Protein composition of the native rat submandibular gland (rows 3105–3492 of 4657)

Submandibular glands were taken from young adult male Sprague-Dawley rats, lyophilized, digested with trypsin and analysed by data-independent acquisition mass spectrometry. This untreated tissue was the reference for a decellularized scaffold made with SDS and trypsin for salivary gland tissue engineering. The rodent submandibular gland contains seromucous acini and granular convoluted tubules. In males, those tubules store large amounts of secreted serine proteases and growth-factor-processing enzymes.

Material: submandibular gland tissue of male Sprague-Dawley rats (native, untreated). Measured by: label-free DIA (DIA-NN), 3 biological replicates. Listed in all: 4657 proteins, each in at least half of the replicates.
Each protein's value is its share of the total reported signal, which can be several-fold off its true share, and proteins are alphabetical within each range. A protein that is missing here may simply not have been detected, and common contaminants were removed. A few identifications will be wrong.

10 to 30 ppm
Acacb; Acap2; Acot7; Acox1; Actbl2; Adcy9; Aftph; Agfg1; Agpat1; Agps; Ahdc1; Ak4; Akap8; Aldh1a7; Alox15; Amdhd2; Amy1; Anks1a; Ap2s1.
Apaf1; Araf; Arb2a; Arhgap5; Arhgef16; Arhgef2; Arih1; Arl3; Asl; Aspscr1; Atad1; Ate1; Atg16l1; Atg3; Atg7; Atp6v1c1; Atp6v1h; Aup1; Avl9.
Bcas3; Bdh2; Brd3; Btaf1; C2cd2l; C3h9orf78; C5; C8a; Cab39l; Cadm1; Cars2; Casp8; Cc2d1b; Ccdc115; Ccdc149; Ccdc86; Ccs; Cdcp1; Cdkn1b.
Cep192; Cftr; Chrm3; Chtopl1; Clic6; Clpb; Cnot2; Commd5; Coq10b; Coq3; Cpeb3; Cracr2b; Creld1; Crybg1; Csnk1g2/Csnk1g3; Ctbp2; Cth; Ctss; Cul1.
Cul4a; Cybb; Cybc1; Dhrs3; Dhx32; Diablol1; Dis3l2; Dlec1; Dmtn; Dnaja4; Dnajb1; Dnajb6; Dnajc13; Dpf2; Dusp3; Dut; Ecm1; Edem3; Eif2ak2.
Elmo3; Entpd6; Eps8; Eps8l1; Exoc2; Exoc8; Exosc8; Exosc9; Fam177a1; Fam98c; Fcho2; Fermt1; Fhip2a; Fhl1; Flad1; Fnbp1; Fxr2; Fyco1; Fzd7.
Galns; Galnt2; Gatad2a; Gatd1; Gdpgp1; Ggact; Ggcx; Gipc1; Gna11; Gnai3; Gnl3l; Golm2; Gpr107; Gripap1; Grsf1; Grwd1; Gsdmd; Gsk3a; Gstm1.
Gstt3; Gtf2b; Gtpbp1; Gusb; Hacd3; Hax1; Heatr5b; Hectd4; Herc4; Hmgcs1; Hoga1; Hsd17b12; Hsd17b8; Htt; Iba57; Ica1; Igfals; Igfbp7; Il1rap.
Il33; Ilkap; Inpp1; Inpp4a; Inppl1; Ipo9; Kank2; Kcnma1; Kif16b; Kif2a; Lamtor2; Lancl1; Lgmn; Lhpp; Lnpep; Lrch1; Lrrc1; Lrrfip2; Lyplal1.
Magi3; Map1b; Map2k4; Mapk14; Mapkapk2; Mblac1; Mcm2; Mcrip1; Me3; Meis1; Mettl26; Mfsd6; Mme; Mrpl24; Mrpl38; Mrpl40; Mrps18a; Mrps31; Mthfd1l.
Mtif2; Mtmr2; Mtr; Mtx3; Mug2; Mvk; Mx2; Mxra7; Myo5b; Myof; Naglu; Nars2; Nbea; Ndufc2; Nedd4l; Nenf; Nexn; Nfic; Nfkb1.
Nfxl1; Nolc1; Notch2; Npm3; Nqo1; Nr3c1; Nudcd3; Nudt9; Nup210; Nup43; Nup50; Nup54; Oga; Ogfr; Osbpl9; Otud4; Ovca2; Paf1; Pak4.
Parp4; Pcmtd1; Pcna; Pcyt2; Pdcd10; Pdcd2l; Pdcl3; Pde3a; Pde4dip; Pdk3; Pdpr; Pds5a; Pecam1; Pelp1; Pfkfb2; Pi4k2a; Pi4kb; Pigg; Plbd2.
Plcg2; Plp2; Plrg1; Pm20d1; Pmpcb; Pnkd; Pnn; Pnpla8; Pnpo; Polr1c; Ppig; Ppox; Ppp1cc; Ppp1r12b; Ppp1r21; Ppp2r5a; Prpf38a; Prpf4; Psph.
Ptdss1; Ptk2; Ptk2b; Ptpra; Pum2; Pus7; Rab11fip1; Rab17; Ralbp1; Ralgapa2; Rasa1; Rbbp5; Rbm12; Rbm22; Rbm26; Rbm42; Rbm5; Reps1; Rnase4.
Rnft1; Romo1; RT1-Da; Rundc1; Rusf1; Saraf; Scly; Sdhd; Sepsecs; Sgsh; Sh3glb2; Sh3pxd2b; Shc1; Shroom3; Skic3; Slc16a7; Slc4a2; Smad1; Smarca2.
Smarca5; Smyd5; Snap29; Sorl1; Spag7; Sphk2; Srpk1; Ssh3; Stap2; Stard5; Stx16; Stx6; Sult2b1; Supt6h; Syk; Synm; Tab1; Taok3; Tars2.
Tbc1d10a; Tbcc; Tbce; Tbl1x; Tcaf2c; Tcirg1; Tep1; Tex264; Tfrc; Tgfb1i1; Tmem126a; Tmem167a; Tmem219; Tmem238; Tmem38b; Tmlhe; Tmub1; Tmx1; Tmx3.
Tnpo1; Tom1l1; Tomm34; Tradd; Trappc10; Trappc12; Trappc9; Trim47; Trim56; Tspan14; Ttc38; Tuba8; Tubb4a; Tut7; Uaca; Ube2f; Ube2q1; Ube3a; Ube3c.
Ubl3; Ubr1; Ubtd2; Uchl1; Uck2; Ugt1a7; Ugt8; Upf2; Usp24; Uxs1; Vnn1; Vps41; Vps50; Washc2c; Wbp11; Wdr12; Wdr37; Wdr5; Wdr7.
Wdr74; Wnk2; Xrcc6; Yif1a; Yipf1; Zc3h14; Zfand6; Zpr1.